## STT3A (Dolichyl-diphosphooligosaccharide--protein glycotransferase), Gallus gallus [Q5ZLA7]

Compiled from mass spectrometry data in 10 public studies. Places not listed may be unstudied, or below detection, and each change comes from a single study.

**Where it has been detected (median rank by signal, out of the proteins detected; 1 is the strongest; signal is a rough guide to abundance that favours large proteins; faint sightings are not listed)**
chondrogenic micromass culture: rank 400 of 5900 (1 study)
embryonic fibroblasts: rank 300 of 2300 (1 study)
bursa of Fabricius (Gallus gallus with Reticuloendotheliosis virus): rank 520 of 5600 (1 study)
midbrain: rank 620 of 5800 (1 study)
DT40 cells: rank 870 of 5100 (2 studies, 810 to 940)
liver: rank 810 of 3300 (2 studies, 790 to 820)
brain: rank 2400 of 6300 (1 study)

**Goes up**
day 15 vs day 1 of chondrogenic culture, in chondrogenic micromass cultures from chicken embryonic limb bud chondroprogenitor cells: 2.2× (n=3)
day 6 vs day 1 of chondrogenic culture, in chondrogenic micromass cultures from chicken embryonic limb bud chondroprogenitor cells: 2× (n=3)

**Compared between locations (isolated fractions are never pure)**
migrasomes (collagen) vs cell body, in Gallus gallus embryo cells: 3.6× higher (n=3)
migrasomes (trypsin) vs cell body, in Gallus gallus embryo cells: 2.8× higher (n=2)